## Cell-surface proteome of human CD138+ myeloma plasma cells by miniaturized glycoprotein capture [1-167 of 334]

CD138+ malignant plasma cells were isolated from bone marrow of patients with relapsed or refractory multiple myeloma. Surface glycoproteins of the live cells were biotinylated and captured on beads, which after washing were transferred to a single pipette tip for all subsequent steps including digestion, a miniaturized protocol designed for the small cell numbers typical of patient samples. Protein amounts were estimated by iBAQ, which divides summed peptide intensity by the number of theoretically observable peptides.

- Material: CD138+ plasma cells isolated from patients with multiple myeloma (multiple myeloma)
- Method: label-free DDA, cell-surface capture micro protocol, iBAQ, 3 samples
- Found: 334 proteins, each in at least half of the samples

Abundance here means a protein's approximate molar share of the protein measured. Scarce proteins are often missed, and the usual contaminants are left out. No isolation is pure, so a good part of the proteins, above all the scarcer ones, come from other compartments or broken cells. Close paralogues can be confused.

rank	gene	name	amount (%)	usual_location
1	CD47	Leukocyte surface antigen CD47	5.1	cell membrane
2	CD48	CD48 antigen	3.6	cell membrane and membrane raft
3	CD74	HLA class II histocompatibility antigen gamma chain	2.9	cell membrane and endoplasmic reticulum
4	HLA-A	HLA class I histocompatibility antigen, A alpha chain	2.9	cell membrane and endoplasmic reticulum
5	ICAM1	Intercellular adhesion molecule 1	2.8	membrane
6	FKBP2	Peptidyl-prolyl cis-trans isomerase FKBP2	2.6	endoplasmic reticulum
7	RPN1	Dolichyl-diphosphooligosaccharide--protein glycosyltransferase subunit 1	2.4	endoplasmic reticulum and melanosome
8	ATP1B3	Sodium/potassium-transporting ATPase subunit beta-3	2.3	apical cell membrane and basolateral cell membrane
9	SPCS3	Signal peptidase complex subunit 3	2	endoplasmic reticulum
10	HSPA8	Heat shock cognate 71 kDa protein	1.8	cytoplasm and melanosome
11	GNAI2	Guanine nucleotide-binding protein G(i) subunit alpha-2	1.8	cytoplasm and cytoskeleton
12	HLA-B	HLA class I histocompatibility antigen, B alpha chain	1.8	cell membrane and endoplasmic reticulum
13	SLC25A5	ADP/ATP translocase 2	1.7	mitochondrion and membrane
14	HSP90AA1	Heat shock protein HSP 90-alpha	1.7	nucleus and cytoplasm
15	RAC2	Ras-related C3 botulinum toxin substrate 2	1.6	cytoplasm
16	CFL1	Cofilin-1	1.6	nucleus and cytoplasm
17	ICAM3	Intercellular adhesion molecule 3	1.5	membrane
18	SSR1	Translocon-associated protein subunit alpha	1.5	endoplasmic reticulum
19	RPS8	Small ribosomal subunit protein eS8	1.5	cytoplasm and membrane
20	MCAM	Cell surface glycoprotein MUC18	1.3	membrane
21	STT3A	Dolichyl-diphosphooligosaccharide--protein glycosyltransferase subunit STT3A	1.3	endoplasmic reticulum
22	SLC1A5	Neutral amino acid transporter B(0)	1.3	cell membrane and melanosome
23	LMAN2	Vesicular integral-membrane protein VIP36	1.2	endoplasmic reticulum and Golgi
24	BSG	Basigin	1.2	melanosome and cell membrane
25	SLC1A4	Neutral amino acid transporter A	1.2	membrane and melanosome
26	P4HB	Protein disulfide-isomerase	1.2	endoplasmic reticulum and melanosome
27	CD44	CD44 antigen	0.97	cell membrane and cell projection
28	MT-CO2	Cytochrome c oxidase subunit 2	0.96	mitochondrion
29	NCAM1	Neural cell adhesion molecule 1	0.95	cell membrane and secreted
30	RAB1A	Ras-related protein Rab-1A	0.92	Golgi and endoplasmic reticulum
31	PDIA6	Protein disulfide-isomerase A6	0.9	endoplasmic reticulum and cell membrane
32	RAB6A/RAB6B	Ras-related protein Rab-6A	0.89	Golgi and cytoplasmic vesicle
33	LSAMP	Limbic system-associated membrane protein	0.87	cell membrane
34	DDOST	Dolichyl-diphosphooligosaccharide--protein glycosyltransferase 48 kDa subunit	0.81	endoplasmic reticulum
35	VDAC2	Non-selective voltage-gated ion channel VDAC2	0.79	mitochondrion and membrane
36	SSR4	Translocon-associated protein subunit delta	0.77	endoplasmic reticulum
37	SLC3A2	Amino acid transporter heavy chain SLC3A2	0.71	apical cell membrane and cell membrane
38	GAPDH	Glyceraldehyde-3-phosphate dehydrogenase	0.7	cytoplasm and cytosol
39	VDAC1	Non-selective voltage-gated ion channel VDAC1	0.68	mitochondrion and cell membrane
40	SLAMF1	Signaling lymphocytic activation molecule	0.63	cell membrane and secreted
41	ITGB1	Integrin beta-1	0.62	cell membrane and cell projection
42	RACK1	Small ribosomal subunit protein RACK1	0.61	cell membrane and cytoplasm
43	CANX	Calnexin	0.56	endoplasmic reticulum and mitochondrion
44	HLA-C	HLA class I histocompatibility antigen, C alpha chain	0.53	cell membrane and endoplasmic reticulum
45	ADGRE5	Adhesion G protein-coupled receptor E5	0.52	cell membrane and secreted
46	EVI2B	Protein EVI2B	0.52	membrane
47	LMAN1	Protein ERGIC-53	0.52	endoplasmic reticulum and Golgi
48	GYPC	Glycophorin-C	0.51	cell membrane
49	MAN2A1	Alpha-mannosidase 2	0.5	Golgi
50	RPL15	Large ribosomal subunit protein eL15	0.46	cytoplasm
51	PECAM1	Platelet endothelial cell adhesion molecule	0.46	cell membrane and membrane raft
52	RPN2	Dolichyl-diphosphooligosaccharide--protein glycosyltransferase subunit 2	0.44	endoplasmic reticulum
53	SDC1	Syndecan-1	0.44	membrane and secreted
54	DAD1	Dolichyl-diphosphooligosaccharide--protein glycosyltransferase subunit DAD1	0.44	endoplasmic reticulum
55	ATP1A1	Sodium/potassium-transporting ATPase subunit alpha-1	0.43	cell membrane and basolateral cell membrane
56	RAB5C	Ras-related protein Rab-5C	0.43	cell membrane and early endosome membrane
57	TMEM258	Dolichyl-diphosphooligosaccharide--protein glycosyltransferase subunit TMEM258	0.42	membrane and endoplasmic reticulum
58	TMED9	Transmembrane emp24 domain-containing protein 9	0.41	endoplasmic reticulum and Golgi
59	RAB1B	Ras-related protein Rab-1B	0.4	cytoplasm and membrane
60	COX7C	Cytochrome c oxidase subunit 7C, mitochondrial	0.4	mitochondrion
61	TFRC	Transferrin receptor protein 1	0.39	cell membrane and melanosome
62	LAX1	Lymphocyte transmembrane adapter 1	0.36	cell membrane
63	RRBP1	Ribosome-binding protein 1	0.36	endoplasmic reticulum
64	ARF1	ADP-ribosylation factor 1	0.36	Golgi and synapse
65	SLC25A6	ADP/ATP translocase 3	0.34	mitochondrion and membrane
66	SLC25A3	Solute carrier family 25 member 3	0.32	mitochondrion
67	VDAC3	Non-selective voltage-gated ion channel VDAC3	0.32	mitochondrion and membrane
68	RPSA	Small ribosomal subunit protein uS2	0.32	cell membrane and cytoplasm
69	CD38	ADP-ribosyl cyclase/cyclic ADP-ribose hydrolase 1	0.31	cell surface and membrane
70	ATP1B1	Sodium/potassium-transporting ATPase subunit beta-1	0.3	cell membrane and apical cell membrane
71	LAMP5	Lysosome-associated membrane glycoprotein 5	0.3	cell membrane and cytoplasmic vesicle
72	SSR3	Translocon-associated protein subunit gamma	0.3	endoplasmic reticulum
73	RAB2A	Ras-related protein Rab-2A	0.29	endoplasmic reticulum and melanosome
74	SEMA4A	Semaphorin-4A	0.29	cell membrane
75	ENTPD1	Ectonucleoside triphosphate diphosphohydrolase 1	0.29	membrane and caveola
76	MLEC	Malectin	0.29	endoplasmic reticulum
77	ITGB3	Integrin beta-3	0.28	cell membrane and cell projection
78	SLAMF7	SLAM family member 7	0.28	membrane
79	ANXA2/ANXA2P2	Annexin A2	0.28	secreted and extracellular space
80	CYC1	Cytochrome c1, heme protein, mitochondrial	0.27	mitochondrion
81	TMED10	Transmembrane emp24 domain-containing protein 10	0.25	endoplasmic reticulum and Golgi
82	SRPRB	Signal recognition particle receptor subunit beta	0.25	endoplasmic reticulum
83	LNPEP	Leucyl-cystinyl aminopeptidase	0.25	cell membrane and secreted
84	ITGA4	Integrin alpha-4	0.22	membrane
85	F11R	Junctional adhesion molecule A	0.22	cell junction and tight junction
86	ARF4	ADP-ribosylation factor 4	0.21	Golgi and membrane
87	ACP2	Lysosomal acid phosphatase	0.21	lysosome
88	HSD17B12	Very-long-chain 3-oxoacyl-CoA reductase	0.21	endoplasmic reticulum
89	SLC31A1	High affinity copper uptake protein 1	0.2	cell membrane and early endosome membrane
90	STT3B	Dolichyl-diphosphooligosaccharide--protein glycosyltransferase subunit STT3B	0.2	endoplasmic reticulum
91	HLA-E	HLA class I histocompatibility antigen, alpha chain E	0.2	cell membrane and Golgi
92	CLIC1	Chloride intracellular channel protein 1	0.2	nucleus and cytoplasm
93	RAP1B	Ras-related protein Rap-1b	0.19	cell membrane and cytoplasm
94	SPCS2	Signal peptidase complex subunit 2	0.19	endoplasmic reticulum
95	SEC61B	Protein transport protein Sec61 subunit beta	0.19	endoplasmic reticulum
96	ICAM2	Intercellular adhesion molecule 2	0.19	membrane and cell projection
97	CLTC	Clathrin heavy chain 1	0.18	cytoplasmic vesicle membrane and membrane
98	CYBB	NADPH oxidase 2	0.18	cell membrane
99	SLC2A3/SLC2A14	Solute carrier family 2, facilitated glucose transporter member 3	0.18	cell membrane and perikaryon
100	TMEM167A	Protein kish-A	0.18	Golgi
101	DPEP1	Dipeptidase 1	0.18	apical cell membrane and cell projection
102	GNAS	Guanine nucleotide-binding protein G(s) subunit alpha isoforms short	0.17	cell membrane
103	UBE2J1	Ubiquitin-conjugating enzyme E2 J1	0.17	endoplasmic reticulum
104	SEC22B	Vesicle-trafficking protein SEC22b	0.16	endoplasmic reticulum and Golgi
105	IGSF8	Immunoglobulin superfamily member 8	0.16	cell membrane
106	DNAJB11	DnaJ homolog subfamily B member 11	0.16	endoplasmic reticulum
107	TMED4	Transmembrane emp24 domain-containing protein 4	0.15	endoplasmic reticulum
108	BTN3A3	Butyrophilin subfamily 3 member A3	0.15	cell membrane
109	RAB7A	Ras-related protein Rab-7a	0.15	cytoplasmic vesicle and phagosome membrane
110	CD58	Lymphocyte function-associated antigen 3	0.15	cell membrane
111	SURF4	Surfeit locus protein 4	0.15	endoplasmic reticulum and Golgi
112	SELPLG	P-selectin glycoprotein ligand 1	0.14	membrane
113	CD36	Platelet glycoprotein 4	0.14	cell membrane and membrane raft
114	DERL1	Derlin-1	0.13	endoplasmic reticulum
115	MX1	Interferon-induced GTP-binding protein Mx1	0.13	cytoplasm and endoplasmic reticulum
116	PANX1	Pannexin-1	0.13	cell membrane and endoplasmic reticulum
117	ERGIC1	Endoplasmic reticulum-Golgi intermediate compartment protein 1	0.13	endoplasmic reticulum and Golgi
118	TMEM30A	Cell cycle control protein 50A	0.13	membrane and cell membrane
119	HM13	Signal peptide peptidase	0.13	endoplasmic reticulum and membrane
120	STOM	Stomatin	0.12	cell membrane and cytoplasm
121	BST2	Bone marrow stromal antigen 2	0.12	Golgi and cell membrane
122	RAB11B/RAB11A	Ras-related protein Rab-11B	0.12	recycling endosome membrane and cytoplasmic vesicle
123	ARCN1	Coatomer subunit delta	0.12	cytoplasm and Golgi
124	SLC30A7	Zinc transporter 7	0.12	Golgi and cytoplasmic vesicle
125	NCLN	BOS complex subunit NCLN	0.11	endoplasmic reticulum
126	MGAT1	Alpha-1,3-mannosyl-glycoprotein 2-beta-N-acetylglucosaminyltransferase	0.11	Golgi and cytoplasm
127	MTCH2	Mitochondrial carrier homolog 2	0.11	mitochondrion
128	CLDND1	Claudin domain-containing protein 1	0.11	cell junction and tight junction
129	ENO1	Alpha-enolase	0.11	cytoplasm and cell membrane
130	MPO	Myeloperoxidase	0.11	lysosome
131	TRPV2	Transient receptor potential cation channel subfamily V member 2	0.11	cell membrane and cytoplasm
132	BTLA	B- and T-lymphocyte attenuator	0.11	cell membrane
133	RAB14	Ras-related protein Rab-14	0.11	recycling endosome and early endosome membrane
134	CAPN2	Calpain-2 catalytic subunit	0.11	cytoplasm and cell membrane
135	TAPBP	Tapasin	0.11	endoplasmic reticulum
136	LIME1	Lck-interacting transmembrane adapter 1	0.11	cell membrane
137	KCNA3	Potassium voltage-gated channel subfamily A member 3	0.1	cell membrane and cytoplasm
138	BTN2A1	Butyrophilin subfamily 2 member A1	0.1	membrane
139	RAB10	Ras-related protein Rab-10	0.1	cytoplasmic vesicle membrane and Golgi
140	TECR	Very-long-chain enoyl-CoA reductase	0.1	endoplasmic reticulum
141	SIT1	Signaling threshold-regulating transmembrane adapter 1	0.099	cell membrane
142	MAGT1	Dolichyl-diphosphooligosaccharide--protein glycosyltransferase subunit MAGT1	0.099	cell membrane and endoplasmic reticulum
143	TMED5	Transmembrane emp24 domain-containing protein 5	0.098	endoplasmic reticulum and Golgi
144	DNAJC1	DnaJ homolog subfamily C member 1	0.097	endoplasmic reticulum and nucleus
145	HLA-DRA	HLA class II histocompatibility antigen, DR alpha chain	0.097	cell membrane and endoplasmic reticulum
146	TAP2	Antigen peptide transporter 2	0.096	endoplasmic reticulum
147	TM9SF3	Transmembrane 9 superfamily member 3	0.095	membrane
148	USO1	General vesicular transport factor p115	0.095	cytoplasm and cytosol
149	TMT1A	Thiol S-methyltransferase TMT1A	0.093	lipid droplet and endoplasmic reticulum
150	CNTN1	Contactin-1	0.093	cell membrane
151	PAFAH1B1	Platelet-activating factor acetylhydrolase IB subunit beta	0.093	cytoplasm and cytoskeleton
152	LGALS1	Galectin-1	0.093	secreted and extracellular space
153	SCARB2	Lysosome membrane protein 2	0.089	lysosome
154	APMAP	Adipocyte plasma membrane-associated protein	0.088	membrane
155	ARL1	ADP-ribosylation factor-like protein 1	0.088	Golgi and membrane
156	TNFRSF17	Tumor necrosis factor receptor superfamily member 17	0.088	cell membrane and endomembrane system
157	ATP2A2	Sarcoplasmic/endoplasmic reticulum calcium ATPase 2	0.087	endoplasmic reticulum and sarcoplasmic reticulum membrane
158	CKAP4	Cytoskeleton-associated protein 4	0.087	endoplasmic reticulum and cell membrane
159	ATP2A3	Sarcoplasmic/endoplasmic reticulum calcium ATPase 3	0.086	nucleus and endoplasmic reticulum
160	FKBP11	Peptidyl-prolyl cis-trans isomerase FKBP11	0.085	membrane
161	COPB2	Coatomer subunit beta'	0.083	cytoplasm and cytosol
162	ST3GAL6	Type 2 lactosamine alpha-2,3-sialyltransferase	0.081	Golgi
163	SEC13	Protein SEC13 homolog	0.079	cytoplasmic vesicle and copii-coated vesicle membrane
164	COPA	Coatomer subunit alpha	0.078	cytoplasm and Golgi
165	CPNE1	Copine-1	0.078	nucleus and cytoplasm
166	NUCB2	Nucleobindin-2	0.076	Golgi and membrane
167	ARHGAP4	Rho GTPase-activating protein 4	0.076	cytoplasm

Known myeloma surface markers and immunotherapy candidates are prominent, including CD47, CD48, SLAMF1 (CD150), NCAM1 (CD56) and ICAM1, alongside HLA class I molecules and the invariant chain CD74. Glycophorin-C, abundant on red cells, may partly reflect minor carry-over of red cells during isolation. Components of the ER translocation and glycosylation machinery (oligosaccharyltransferase subunits, signal peptidase, translocon-associated proteins) are also prominent, reflecting co-capture of glycoproteins from the secretory pathway.